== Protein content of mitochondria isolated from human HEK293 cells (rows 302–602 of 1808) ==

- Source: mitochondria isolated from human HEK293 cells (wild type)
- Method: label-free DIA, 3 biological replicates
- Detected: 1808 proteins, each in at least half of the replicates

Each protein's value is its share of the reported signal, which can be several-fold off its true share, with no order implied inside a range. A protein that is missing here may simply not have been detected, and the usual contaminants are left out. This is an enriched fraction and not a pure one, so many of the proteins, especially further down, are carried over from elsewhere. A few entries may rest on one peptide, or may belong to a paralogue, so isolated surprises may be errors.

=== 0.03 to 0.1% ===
AASS (Alpha-aminoadipic semialdehyde synthase, mitochondrial) [Q9UDR5]: annotated in: mitochondrion; ACADSB (Short/branched chain specific acyl-CoA dehydrogenase, mitochondrial) [P45954]: annotated in: mitochondrion; ACP1 (Low molecular weight phosphotyrosine protein phosphatase) [P24666]: annotated in: cytoplasm; AIMP1 (Aminoacyl tRNA synthase complex-interacting multifunctional protein 1) [Q12904]: annotated in: nucleus and cytoplasm; AK3 (GTP:AMP phosphotransferase AK3, mitochondrial) [Q9UIJ7]: annotated in: mitochondrion; AKAP1 (A-kinase anchor protein 1, mitochondrial) [Q92667]: annotated in: mitochondrion; ALDH1B1 (Aldehyde dehydrogenase X, mitochondrial) [P30837]: annotated in: mitochondrion; ALDH4A1 (Delta-1-pyrroline-5-carboxylate dehydrogenase, mitochondrial) [P30038]: annotated in: mitochondrion; ALDH5A1 (Succinate-semialdehyde dehydrogenase, mitochondrial) [P51649]: annotated in: mitochondrion; ALDH6A1 (Methylmalonate-semialdehyde/malonate-semialdehyde dehydrogenase [acylating], mitochondrial) [Q02252]: annotated in: mitochondrion; ALDH9A1 (4-trimethylaminobutyraldehyde dehydrogenase) [P49189]: annotated in: cytoplasm and cytosol; ATP2A2 (Sarcoplasmic/endoplasmic reticulum calcium ATPase 2) [P16615]: annotated in: endoplasmic reticulum and sarcoplasmic reticulum membrane; ATPAF1 (ATP synthase mitochondrial F1 complex assembly factor 1) [Q5TC12]: annotated in: mitochondrion; AUH (Methylglutaconyl-CoA hydratase, mitochondrial) [Q13825]: annotated in: mitochondrion; BCKDHA (2-oxoisovalerate dehydrogenase subunit alpha, mitochondrial) [P12694]: annotated in: mitochondrion; BSG (Basigin) [P35613]: annotated in: melanosome and cell membrane; CALU (Calumenin) [O43852]: annotated in: endoplasmic reticulum and Golgi; CANX (Calnexin) [P27824]: annotated in: endoplasmic reticulum and mitochondrion; CBR4 (3-oxoacyl-[acyl-carrier-protein] reductase) [Q8N4T8]: annotated in: mitochondrion; CCT8 (T-complex protein 1 subunit theta) [P50990]: annotated in: cytoplasm and cytoskeleton; CEBPZOS (Protein CEBPZOS) [A8MTT3]: annotated in: mitochondrion; CHCHD5 (Coiled-coil-helix-coiled-coil-helix domain-containing protein 5) [Q9BSY4]: annotated in: mitochondrion; CHCHD6 (MICOS complex subunit MIC25) [Q9BRQ6]: annotated in: mitochondrion; CLPTM1 (Putative lipid scramblase CLPTM1) [O96005]: annotated in: membrane.
CLPX (ATP-dependent clpX-like chaperone, mitochondrial) [O76031]: annotated in: mitochondrion; CMC2 (COX assembly mitochondrial protein 2 homolog) [Q9NRP2]: annotated in: mitochondrion; COLGALT1 (Procollagen galactosyltransferase 1) [Q8NBJ5]: annotated in: endoplasmic reticulum; COQ9 (Ubiquinone biosynthesis protein COQ9, mitochondrial) [O75208]: annotated in: mitochondrion; CORO1C (Coronin-1C) [Q9ULV4]: annotated in: cell membrane and cell projection; COX7A2 (Cytochrome c oxidase subunit 7A2, mitochondrial) [P14406]: annotated in: mitochondrion; CREG1 (Protein CREG1) [O75629]: annotated in: secreted; CRYZ (Quinone oxidoreductase) [Q08257]: annotated in: cytoplasm; CYCS (Cytochrome c) [P99999]: annotated in: mitochondrion; DDOST (Dolichyl-diphosphooligosaccharide--protein glycosyltransferase 48 kDa subunit) [P39656]: annotated in: endoplasmic reticulum; DNAJC19 (Mitochondrial import inner membrane translocase subunit TIM14) [Q96DA6]: annotated in: mitochondrion; DTYMK (Thymidylate kinase) [P23919]; DYNLRB2/DYNLRB1 (Dynein light chain roadblock-type 2) [Q8TF09]: annotated in: cytoplasm and cytoskeleton; ECH1 (Delta(3,5)-Delta(2,4)-dienoyl-CoA isomerase, mitochondrial) [Q13011]: annotated in: mitochondrion and peroxisome; ECI2 (Enoyl-CoA delta isomerase 2) [O75521]: annotated in: mitochondrion and peroxisome; EEF1B2 (Elongation factor 1-beta) [P24534]; EEF1D (Elongation factor 1-delta) [P29692]: annotated in: nucleus; EEF1G (Elongation factor 1-gamma) [P26641]; EMC2 (ER membrane protein complex subunit 2) [Q15006]: annotated in: endoplasmic reticulum; EMC7 (Endoplasmic reticulum membrane protein complex subunit 7) [Q9NPA0]: annotated in: endoplasmic reticulum; EPB41L2 (Band 4.1-like protein 2) [O43491]: annotated in: cytoplasm and cytoskeleton; ERAL1 (GTPase Era, mitochondrial) [O75616]: annotated in: mitochondrion; FAHD1 (Oxaloacetate tautomerase FAHD1, mitochondrial) [Q6P587]: annotated in: mitochondrion and cytoplasm; FAHD2A (Oxaloacetate tautomerase FAHD2A, mitochondrial) [Q96GK7]: annotated in: mitochondrion.
FAM162A (Protein FAM162A) [Q96A26]: annotated in: mitochondrion; FDX1 (Adrenodoxin, mitochondrial) [P10109]: annotated in: mitochondrion; FECH (Ferrochelatase, mitochondrial) [P22830]: annotated in: mitochondrion; FLNA (Filamin-A) [P21333]: annotated in: cytoplasm and cell cortex; FMC1 (Protein FMC1 homolog) [Q96HJ9]: annotated in: mitochondrion; GADD45GIP1 (Large ribosomal subunit protein mL64) [Q8TAE8]: annotated in: mitochondrion and nucleus; GCDH (Glutaryl-CoA dehydrogenase, mitochondrial) [Q92947]: annotated in: mitochondrion; GPD2 (Glycerol-3-phosphate dehydrogenase, mitochondrial) [P43304]: annotated in: mitochondrion; GPX1 (Glutathione peroxidase 1) [P07203]: annotated in: cytoplasm and mitochondrion; H0YIV9 (Glutamyl-tRNA(Gln) amidotransferase subunit C, mitochondrial); H2BC1 (Histone H2B type 1-A) [Q96A08]: annotated in: nucleus and chromosome; H2BC26 (Histone H2B type 3-B) [Q8N257]: annotated in: nucleus and chromosome; HADH (Hydroxyacyl-coenzyme A dehydrogenase, mitochondrial) [Q16836]: annotated in: mitochondrion; HAGH (Hydroxyacylglutathione hydrolase, mitochondrial) [Q16775]: annotated in: mitochondrion and cytoplasm; HARS2 (Histidine--tRNA ligase, mitochondrial) [P49590]: annotated in: mitochondrion; HAX1 (HCLS1-associated protein X-1) [O00165]: annotated in: mitochondrion and endoplasmic reticulum; HIGD1A (HIG1 domain family member 1A, mitochondrial) [Q9Y241]: annotated in: mitochondrion; HNRNPU (Heterogeneous nuclear ribonucleoprotein U) [Q00839]: annotated in: nucleus and chromosome; HSD17B8 ((3R)-3-hydroxyacyl-CoA dehydrogenase) [Q92506]: annotated in: mitochondrion; HSDL2 (Hydroxysteroid dehydrogenase-like protein 2) [Q6YN16]: annotated in: peroxisome and mitochondrion; HSP90AB1 (Heat shock protein HSP 90-beta) [P08238]: annotated in: cytoplasm and melanosome; HTRA2 (Serine protease HTRA2, mitochondrial) [O43464]: annotated in: mitochondrion and endoplasmic reticulum; HYOU1 (Hypoxia up-regulated protein 1) [Q9Y4L1]: annotated in: endoplasmic reticulum; ISOC2 (Isochorismatase domain-containing protein 2) [Q96AB3]: annotated in: cytoplasm and nucleus.
IVD (Isovaleryl-CoA dehydrogenase, mitochondrial) [P26440]: annotated in: mitochondrion; KGD4 (Alpha-ketoglutarate dehydrogenase component 4) [P82909]: annotated in: mitochondrion; KPNB1 (Importin subunit beta-1) [Q14974]: annotated in: cytoplasm and nucleus; KRAS (GTPase KRas) [P01116]: annotated in: cell membrane and endomembrane system; KRT18 (Keratin, type I cytoskeletal 18) [P05783]: annotated in: nucleus and cytoplasm; LAP3 (Cytosol aminopeptidase) [P28838]: annotated in: cytoplasm; LMNB1 (Lamin-B1) [P20700]: annotated in: nucleus; LRPPRC (Leucine-rich PPR motif-containing protein, mitochondrial) [P42704]: annotated in: mitochondrion and nucleus; LRRC59 (Leucine-rich repeat-containing protein 59) [Q96AG4]: annotated in: microsome membrane and endoplasmic reticulum; LYPLAL1 (Lysophospholipase-like protein 1) [Q5VWZ2]: annotated in: cytoplasm and cytosol; LYRM2 (LYR motif-containing protein 2) [Q9NU23]: annotated in: mitochondrion; MAVS (Mitochondrial antiviral-signaling protein) [Q7Z434]: annotated in: mitochondrion and peroxisome; MCCC2 (Methylcrotonoyl-CoA carboxylase beta chain, mitochondrial) [Q9HCC0]: annotated in: mitochondrion; METTL17 (Ribosome assembly protein METTL17, mitochondrial) [Q9H7H0]: annotated in: mitochondrion; MIEF1 (Mitochondrial ribosome and complex I assembly factor AltMIEF1) [L0R8F8]: annotated in: mitochondrion; MIX23 (Protein MIX23) [Q4VC31]; MPST (3-mercaptopyruvate sulfurtransferase) [P25325]: annotated in: cytoplasm and mitochondrion; MRPL16 (Large ribosomal subunit protein uL16m) [Q9NX20]: annotated in: mitochondrion; MRPL27 (Large ribosomal subunit protein bL27m) [Q9P0M9]: annotated in: mitochondrion; MRPL28 (Large ribosomal subunit protein bL28m) [Q13084]: annotated in: mitochondrion; MRPL30 (Large ribosomal subunit protein uL30m) [Q8TCC3]: annotated in: mitochondrion; MRPL39 (Large ribosomal subunit protein mL39) [Q9NYK5]: annotated in: mitochondrion; MRPL50 (Large ribosomal subunit protein mL50) [Q8N5N7]: annotated in: mitochondrion; MRPL51 (Large ribosomal subunit protein mL51) [Q4U2R6]: annotated in: mitochondrion.
MRPL58 (Large ribosomal subunit protein mL62) [Q14197]: annotated in: mitochondrion; MRPS10 (Small ribosomal subunit protein uS10m) [P82664]: annotated in: mitochondrion; MRPS7 (Small ribosomal subunit protein uS7m) [Q9Y2R9]: annotated in: mitochondrion; MRPS9 (Small ribosomal subunit protein uS9m) [P82933]: annotated in: mitochondrion; MTARC2 (Mitochondrial amidoxime reducing component 2) [Q969Z3]: annotated in: mitochondrion and peroxisome; MTHFD1 (C-1-tetrahydrofolate synthase, cytoplasmic) [P11586]: annotated in: cytoplasm; MYL12B/MYL12A (Myosin regulatory light chain 12B) [O14950]; NDUFA10 (NADH dehydrogenase [ubiquinone] 1 alpha subcomplex subunit 10, mitochondrial) [O95299]: annotated in: mitochondrion; NDUFA13 (NADH dehydrogenase [ubiquinone] 1 alpha subcomplex subunit 13) [Q9P0J0]: annotated in: mitochondrion and nucleus; NDUFA6 (NADH dehydrogenase [ubiquinone] 1 alpha subcomplex subunit 6) [P56556]: annotated in: mitochondrion; NDUFAF3 (NADH dehydrogenase [ubiquinone] 1 alpha subcomplex assembly factor 3) [Q9BU61]: annotated in: nucleus and mitochondrion; NDUFB7 (NADH dehydrogenase [ubiquinone] 1 beta subcomplex subunit 7) [P17568]: annotated in: mitochondrion; NDUFB8 (NADH dehydrogenase [ubiquinone] 1 beta subcomplex subunit 8, mitochondrial) [O95169]: annotated in: mitochondrion; NDUFS6 (NADH dehydrogenase [ubiquinone] iron-sulfur protein 6, mitochondrial) [O75380]: annotated in: mitochondrion; NDUFV3 (NADH dehydrogenase [ubiquinone] flavoprotein 3, mitochondrial) [P56181]: annotated in: mitochondrion; NFS1 (Cysteine desulfurase) [Q9Y697]: annotated in: mitochondrion and cytoplasm; NIPSNAP2 (Protein NipSnap homolog 2) [O75323]: annotated in: mitochondrion; NME4 (Nucleoside diphosphate kinase, mitochondrial) [O00746]: annotated in: mitochondrion; NTPCR (Cancer-related nucleoside-triphosphatase) [Q9BSD7]; OCIAD1 (OCIA domain-containing protein 1) [Q9NX40]: annotated in: endosome; PAM16 (Mitochondrial import inner membrane translocase subunit TIM16) [Q9Y3D7]: annotated in: mitochondrion; PC (Pyruvate carboxylase, mitochondrial) [P11498]: annotated in: mitochondrion; PDHX (Pyruvate dehydrogenase protein X component, mitochondrial) [O00330]: annotated in: mitochondrion; PDIA4 (Protein disulfide-isomerase A4) [P13667]: annotated in: endoplasmic reticulum and melanosome.
PFN1 (Profilin-1) [P07737]: annotated in: cytoplasm and cytoskeleton; PITRM1 (Presequence protease, mitochondrial) [Q5JRX3]: annotated in: mitochondrion; PLPBP (Pyridoxal phosphate homeostasis protein) [O94903]; PMPCA (Mitochondrial-processing peptidase subunit alpha) [Q10713]: annotated in: mitochondrion; PPA2 (Inorganic pyrophosphatase 2, mitochondrial) [Q9H2U2]: annotated in: mitochondrion; PRKCSH (Glucosidase 2 subunit beta) [P14314]: annotated in: endoplasmic reticulum; PTGES2 (Prostaglandin E synthase 2) [Q9H7Z7]: annotated in: Golgi and cytoplasm; PUS1 (Pseudouridylate synthase 1 homolog) [Q9Y606]: annotated in: mitochondrion and nucleus; RAN (GTP-binding nuclear protein Ran) [P62826]: annotated in: nucleus and cytoplasm; RARS2 (Probable arginine--tRNA ligase, mitochondrial) [Q5T160]: annotated in: mitochondrion; RCN1 (Reticulocalbin-1) [Q15293]: annotated in: endoplasmic reticulum; RDH13 (Retinol dehydrogenase 13) [Q8NBN7]: annotated in: mitochondrion; RHOT1 (Mitochondrial Rho GTPase 1) [Q8IXI2]: annotated in: mitochondrion; ROMO1 (Reactive oxygen species modulator 1) [P60602]: annotated in: mitochondrion; RPL15 (Large ribosomal subunit protein eL15) [P61313]: annotated in: cytoplasm; RPL17 (Large ribosomal subunit protein uL22) [P18621]: annotated in: cytoplasm; RPL18 (Large ribosomal subunit protein eL18) [Q07020]: annotated in: cytoplasm and cytosol; RPL18A (Large ribosomal subunit protein eL20) [Q02543]: annotated in: cytoplasm; RPL23 (Large ribosomal subunit protein uL14) [P62829]: annotated in: cytoplasm; RPL29 (Large ribosomal subunit protein eL29) [P47914]: annotated in: cytoplasm; RPL32 (Large ribosomal subunit protein eL32) [P62910]: annotated in: cytoplasm; RPL34 (Large ribosomal subunit protein eL34) [P49207]: annotated in: cytoplasm and cytosol; RPL36 (Large ribosomal subunit protein eL36) [Q9Y3U8]: annotated in: cytoplasm and cytosol; RPL7A (Large ribosomal subunit protein eL8) [P62424]: annotated in: cytoplasm.
RPN1 (Dolichyl-diphosphooligosaccharide--protein glycosyltransferase subunit 1) [P04843]: annotated in: endoplasmic reticulum and melanosome; RPS13 (Small ribosomal subunit protein uS15) [P62277]: annotated in: cytoplasm and nucleus; RPS14 (Small ribosomal subunit protein uS11) [P62263]: annotated in: cytoplasm and nucleus; RPS20 (Small ribosomal subunit protein uS10) [P60866]: annotated in: cytoplasm; RPS28 (Small ribosomal subunit protein eS28) [P62857]: annotated in: cytoplasm and cytosol; RPS3A (Small ribosomal subunit protein eS1) [P61247]: annotated in: cytoplasm and nucleus; SCO2 (Protein SCO2 homolog, mitochondrial) [O43819]: annotated in: mitochondrion; SCP2 (Sterol carrier protein 2) [P22307]: annotated in: peroxisome and cytoplasm; SEPTIN2 (Septin-2) [Q15019]: annotated in: cytoplasm and cytoskeleton; SLC1A5 (Neutral amino acid transporter B(0)) [Q15758]: annotated in: cell membrane and melanosome; SLC25A1 (Tricarboxylate transport protein, mitochondrial) [P53007]: annotated in: mitochondrion; SLC25A13 (Electrogenic aspartate/glutamate antiporter SLC25A13, mitochondrial) [Q9UJS0]: annotated in: mitochondrion; SLC25A21 (Mitochondrial 2-oxodicarboxylate carrier) [Q9BQT8]: annotated in: mitochondrion; SPTAN1 (Spectrin alpha chain, non-erythrocytic 1) [Q13813]: annotated in: cytoplasm and cytoskeleton; STMN1 (Stathmin) [P16949]: annotated in: cytoplasm and cytoskeleton; SUCLA2 (Succinate--CoA ligase [ADP-forming] subunit beta, mitochondrial) [Q9P2R7]: annotated in: mitochondrion; SUCLG2 (Succinate--CoA ligase [GDP-forming] subunit beta, mitochondrial) [Q96I99]: annotated in: mitochondrion; SURF1 (Surfeit locus protein 1) [Q15526]: annotated in: mitochondrion; TIMM10B (Mitochondrial import inner membrane translocase subunit Tim10 B) [Q9Y5J6]: annotated in: mitochondrion; TOMM5 (Mitochondrial import receptor subunit TOM5 homolog) [Q8N4H5]: annotated in: mitochondrion; TUBA1B/TUBA1A (Tubulin alpha-1B chain) [P68363]: annotated in: cytoplasm and cytoskeleton; TUBB4B (Tubulin beta-4B chain) [P68371]: annotated in: cytoplasm and cytoskeleton; TXN2 (Thioredoxin, mitochondrial) [Q99757]: annotated in: mitochondrion; TXNDC5 (Thioredoxin domain-containing protein 5) [Q8NBS9]: annotated in: endoplasmic reticulum.
UQCC6 (Ubiquinol-cytochrome c reductase complex assembly factor 6) [Q69YU5]: annotated in: mitochondrion; VDAC3 (Non-selective voltage-gated ion channel VDAC3) [Q9Y277]: annotated in: mitochondrion and membrane; YIPF3 (Protein YIPF3) [Q9GZM5]: annotated in: cell membrane and cytoplasm.

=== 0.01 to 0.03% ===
ACAD9 (Complex I assembly factor ACAD9, mitochondrial) [Q9H845]: annotated in: mitochondrion; ACOT9 (Acyl-coenzyme A thioesterase 9, mitochondrial) [Q9Y305]: annotated in: mitochondrion; ADD1 (Alpha-adducin) [P35611]: annotated in: cytoplasm and cytoskeleton; AGA (N(4)-(beta-N-acetylglucosaminyl)-L-asparaginase) [P20933]: annotated in: lysosome; AKAP12 (A-kinase anchor protein 12) [Q02952]: annotated in: cytoplasm and cell cortex; AKR7A2 (Aflatoxin B1 aldehyde reductase member 2) [O43488]: annotated in: mitochondrion and Golgi; APOO (MICOS complex subunit MIC26) [Q9BUR5]: annotated in: mitochondrion and secreted; ARG2 (Arginase-2, mitochondrial) [P78540]: annotated in: mitochondrion; ATAD1 (Outer mitochondrial transmembrane helix translocase) [Q8NBU5]: annotated in: mitochondrion and peroxisome; ATAD3B (ATPase family AAA domain-containing protein 3B) [Q5T9A4]: annotated in: mitochondrion; ATP2B1 (Plasma membrane calcium-transporting ATPase 1) [P20020]: annotated in: cell membrane and basolateral cell membrane; ATP5MF (ATP synthase F(0) complex subunit f, mitochondrial) [P56134]: annotated in: mitochondrion; ATP6V1A (V-type proton ATPase catalytic subunit A) [P38606]: annotated in: cytoplasm and cytosol; CAPZA1 (F-actin-capping protein subunit alpha-1) [P52907]: annotated in: cytoplasm and cytoskeleton; CCDC124 (Coiled-coil domain-containing protein 124) [Q96CT7]: annotated in: cytoplasm and cytoskeleton; CCT2 (T-complex protein 1 subunit beta) [P78371]: annotated in: cytoplasm; CCT7 (T-complex protein 1 subunit eta) [Q99832]: annotated in: cytoplasm; CHDH (Choline dehydrogenase, mitochondrial) [Q8NE62]: annotated in: mitochondrion; CISD1 (CDGSH iron-sulfur domain-containing protein 1) [Q9NZ45]: annotated in: mitochondrion; CLPP (ATP-dependent Clp protease proteolytic subunit, mitochondrial) [Q16740]: annotated in: mitochondrion; CNP (2',3'-cyclic-nucleotide 3'-phosphodiesterase) [P09543]: annotated in: membrane and melanosome; COQ8A (Atypical kinase COQ8A, mitochondrial) [Q8NI60]: annotated in: mitochondrion; CPOX (Oxygen-dependent coproporphyrinogen-III oxidase, mitochondrial) [P36551]: annotated in: mitochondrion; DARS2 (Aspartate--tRNA ligase, mitochondrial) [Q6PI48]: annotated in: mitochondrion; DDAH1 (N(G),N(G)-dimethylarginine dimethylaminohydrolase 1) [O94760]; DDX28 (Probable ATP-dependent RNA helicase DDX28) [Q9NUL7]: annotated in: nucleus and mitochondrion; DNAJA3 (DnaJ homolog subfamily A member 3, mitochondrial) [Q96EY1]: annotated in: mitochondrion and cytoplasm.
DNAJC11 (DnaJ homolog subfamily C member 11) [Q9NVH1]: annotated in: mitochondrion; DTD1 (D-aminoacyl-tRNA deacylase 1) [Q8TEA8]: annotated in: nucleus and cytoplasm; DYNC1H1 (Cytoplasmic dynein 1 heavy chain 1) [Q14204]: annotated in: cytoplasm and cytoskeleton; EBP (3-beta-hydroxysteroid-Delta(8),Delta(7)-isomerase) [Q15125]: annotated in: endoplasmic reticulum and nucleus; EIF3CL/EIF3C (Eukaryotic translation initiation factor 3 subunit C-like protein) [B5ME19]: annotated in: cytoplasm; EIF4A1 (Eukaryotic initiation factor 4A-I) [P60842]: annotated in: cytoplasm and perinuclear region; ENDOG (Endonuclease G, mitochondrial) [Q14249]: annotated in: mitochondrion; ETFDH (Electron transfer flavoprotein-ubiquinone oxidoreductase, mitochondrial) [Q16134]: annotated in: mitochondrion; EZR (Ezrin) [P15311]: annotated in: apical cell membrane and cell projection; FASTKD5 (FAST kinase domain-containing protein 5, mitochondrial) [Q7L8L6]: annotated in: mitochondrion; FKBP4 (Peptidyl-prolyl cis-trans isomerase FKBP4) [Q02790]: annotated in: cytoplasm and cytosol; FUNDC2 (FUN14 domain-containing protein 2) [Q9BWH2]: annotated in: mitochondrion and nucleus; GALNT2 (Polypeptide N-acetylgalactosaminyltransferase 2) [Q10471]: annotated in: Golgi and secreted; GK (Glycerol kinase) [P32189]: annotated in: mitochondrion and nucleus; GNG5 (Guanine nucleotide-binding protein G(I)/G(S)/G(O) subunit gamma-5) [P63218]: annotated in: cell membrane; GOLM1 (Golgi membrane protein 1) [Q8NBJ4]: annotated in: Golgi; GPI (Glucose-6-phosphate isomerase) [P06744]: annotated in: cytoplasm and secreted; GSR (Glutathione reductase, mitochondrial) [P00390]: annotated in: mitochondrion and cytoplasm; GUK1 (Guanylate kinase) [B1ANG9]; H1-2 (Histone H1.2) [P16403]: annotated in: nucleus and chromosome; H3-7 (Histone H3-7) [Q5TEC6]: annotated in: nucleus and chromosome; HDHD5 (Haloacid dehalogenase-like hydrolase domain-containing 5) [Q9BXW7]; HEBP1 (Heme-binding protein 1) [Q9NRV9]: annotated in: cytoplasm; HIBCH (3-hydroxyisobutyryl-CoA hydrolase, mitochondrial) [Q6NVY1]: annotated in: mitochondrion; HNRNPC (Heterogeneous nuclear ribonucleoproteins C1/C2) [P07910]: annotated in: nucleus; LARS2 (Leucine--tRNA ligase, mitochondrial) [Q15031]: annotated in: mitochondrion; MACROD1 (ADP-ribose glycohydrolase MACROD1) [Q9BQ69]: annotated in: nucleus.
MACROH2A1 (Core histone macro-H2A.1) [O75367]: annotated in: nucleus and chromosome; MARCKSL1 (MARCKS-related protein) [P49006]: annotated in: cytoplasm and cytoskeleton; MCCC1 (Methylcrotonoyl-CoA carboxylase subunit alpha, mitochondrial) [Q96RQ3]: annotated in: mitochondrion; MCL1 (Induced myeloid leukemia cell differentiation protein Mcl-1) [Q07820]: annotated in: membrane and cytoplasm; MECR (Enoyl-[acyl-carrier-protein] reductase, mitochondrial) [Q9BV79]: annotated in: mitochondrion and cytoplasm; MGME1 (Mitochondrial genome maintenance exonuclease 1) [Q9BQP7]: annotated in: mitochondrion; MICOS10 (MICOS complex subunit MIC10) [Q5TGZ0]: annotated in: mitochondrion; MMAB (Corrinoid adenosyltransferase MMAB) [Q96EY8]: annotated in: mitochondrion; MRM3 (rRNA methyltransferase 3, mitochondrial) [Q9HC36]: annotated in: mitochondrion; MRPL12 (Large ribosomal subunit protein bL12m) [P52815]: annotated in: mitochondrion; MRPL33 (Large ribosomal subunit protein bL33m) [O75394]: annotated in: mitochondrion; MRPL40 (Large ribosomal subunit protein mL40) [Q9NQ50]: annotated in: mitochondrion; MRPL48 (Large ribosomal subunit protein mL48) [Q96GC5]: annotated in: mitochondrion; MRPL9 (Large ribosomal subunit protein bL9m) [Q9BYD2]: annotated in: mitochondrion; MRPS2 (Small ribosomal subunit protein uS2m) [Q9Y399]: annotated in: mitochondrion; MRPS27 (Small ribosomal subunit protein mS27) [Q92552]: annotated in: cytoplasm and mitochondrion; MRPS30 (Large ribosomal subunit protein mL65) [Q9NP92]: annotated in: mitochondrion; MTCH2 (Mitochondrial carrier homolog 2) [Q9Y6C9]: annotated in: mitochondrion; MTG1 (Mitochondrial ribosome-associated GTPase 1) [Q9BT17]: annotated in: mitochondrion; MTNAP1 (Mitochondrial nucleoid-associated protein 1) [Q9BSJ5]: annotated in: mitochondrion; MYDGF (Myeloid-derived growth factor) [Q969H8]: annotated in: secreted and endoplasmic reticulum; NCLN (BOS complex subunit NCLN) [Q969V3]: annotated in: endoplasmic reticulum; NDUFC2-KCTD14/NDUFC2 (NADH dehydrogenase [ubiquinone] 1 subunit C2, isoform 2) [E9PQ53]: annotated in: mitochondrion; NECTIN2 (Nectin-2) [Q92692]: annotated in: cell membrane; NPM1 (Nucleophosmin) [P06748]: annotated in: nucleus and nucleolus; NRAP (Nebulin-related-anchoring protein) [Q86VF7]; NUDT19 (Acyl-coenzyme A diphosphatase NUDT19) [A8MXV4]: annotated in: peroxisome.
NUP214 (Nuclear pore complex protein Nup214) [P35658]: annotated in: nucleus and nuclear pore complex; OXA1L (Mitochondrial inner membrane protein OXA1L) [Q15070]: annotated in: mitochondrion; PARK7 (Parkinson disease protein 7) [Q99497]: annotated in: cell membrane and cytoplasm; PCCB (Propionyl-CoA carboxylase beta chain, mitochondrial) [P05166]: annotated in: mitochondrion; PDF (Peptide deformylase, mitochondrial) [Q9HBH1]: annotated in: mitochondrion; PFDN2 (Prefoldin subunit 2) [Q9UHV9]: annotated in: nucleus and cytoplasm; PKN2 (Serine/threonine-protein kinase N2) [Q16513]: annotated in: cytoplasm and nucleus; PKP2 (Plakophilin-2) [Q99959]: annotated in: nucleus and cell junction; PLK1 (Serine/threonine-protein kinase PLK1) [P53350]: annotated in: nucleus and chromosome; POLRMT (DNA-directed RNA polymerase, mitochondrial) [O00411]: annotated in: mitochondrion; PRDX2 (Peroxiredoxin-2) [P32119]: annotated in: cytoplasm; PRKAR2A (cAMP-dependent protein kinase type II-alpha regulatory subunit) [P13861]: annotated in: cytoplasm and cell membrane; PSAP (Prosaposin) [P07602]: annotated in: lysosome and secreted; PYCR1 (Pyrroline-5-carboxylate reductase 1, mitochondrial) [P32322]: annotated in: mitochondrion; QTRT1 (Queuine tRNA-ribosyltransferase catalytic subunit 1) [Q9BXR0]: annotated in: cytoplasm and mitochondrion; RAB11A/RAB11B (Ras-related protein Rab-11A) [P62491]: annotated in: cell membrane and endosome membrane; RABAC1 (Prenylated Rab acceptor protein 1) [Q9UI14]: annotated in: cell membrane and cytoplasm; RACGAP1 (Rac GTPase-activating protein 1) [Q9H0H5]: annotated in: nucleus and cytoplasm; RBM3 (RNA-binding protein 3) [P98179]: annotated in: nucleus and cytoplasm; RPL10A (Large ribosomal subunit protein uL1) [P62906]: annotated in: cytoplasm; RPL19 (Large ribosomal subunit protein eL19) [P84098]: annotated in: cytoplasm; RPL30 (Large ribosomal subunit protein eL30) [P62888]: annotated in: cytoplasm; RPL35 (Large ribosomal subunit protein uL29) [P42766]: annotated in: cytoplasm; RPL36A/RPL36AL (Large ribosomal subunit protein eL42) [P83881]: annotated in: cytoplasm; RPL5 (Large ribosomal subunit protein uL18) [P46777]: annotated in: cytoplasm and nucleus; RPS23 (Small ribosomal subunit protein uS12) [P62266]: annotated in: cytoplasm and cytosol; RPS27A (Ubiquitin-ribosomal protein eS31 fusion protein) [P62979]: annotated in: cytoplasm and nucleus.
RPS29 (Small ribosomal subunit protein uS14) [P62273]: annotated in: cytoplasm and cytosol; RPS6 (Small ribosomal subunit protein eS6) [P62753]: annotated in: cytoplasm and nucleus; RPS8 (Small ribosomal subunit protein eS8) [P62241]: annotated in: cytoplasm and membrane; RYR1 (Ryanodine receptor 1) [P21817]: annotated in: sarcoplasmic reticulum membrane; SEPTIN11 (Septin-11) [Q9NVA2]: annotated in: cytoplasm and cytoskeleton; SEPTIN7 (Septin-7) [Q16181]: annotated in: cytoplasm and chromosome; SEPTIN9 (Septin-9) [Q9UHD8]: annotated in: cytoplasm and cytoskeleton; SOD2 (Superoxide dismutase [Mn], mitochondrial) [P04179]: annotated in: mitochondrion; SPRY3 (Protein sprouty homolog 3) [O43610]: annotated in: cytoplasm; SPTBN1 (Spectrin beta chain, non-erythrocytic 1) [Q01082]: annotated in: cytoplasm and cytoskeleton; TFRC (Transferrin receptor protein 1) [P02786]: annotated in: cell membrane and melanosome; TKT (Transketolase) [P29401]; TMEM109 (Voltage-gated monoatomic cation channel TMEM109) [Q9BVC6]: annotated in: nucleus and endoplasmic reticulum; TMSB10 (Thymosin beta-10) [P63313]: annotated in: cytoplasm and cytoskeleton; TRABD (TraB domain-containing protein) [Q9H4I3]; TRMT112 (Multifunctional methyltransferase subunit TRM112-like protein) [Q9UI30]: annotated in: nucleus and nucleoplasm; TSFM (Elongation factor Ts, mitochondrial) [P43897]: annotated in: mitochondrion; TUBB (Tubulin beta chain) [P07437]: annotated in: cytoplasm and cytoskeleton; UCHL1 (Ubiquitin carboxyl-terminal hydrolase isozyme L1) [P09936]: annotated in: cytoplasm and endoplasmic reticulum; UFL1 (E3 UFM1-protein ligase 1) [O94874]: annotated in: endoplasmic reticulum and cytoplasm; UQCRC2 (Cytochrome b-c1 complex subunit 2, mitochondrial) [P22695]: annotated in: mitochondrion; VAPA (Vesicle-associated membrane protein-associated protein A) [Q9P0L0]: annotated in: endoplasmic reticulum and cell membrane.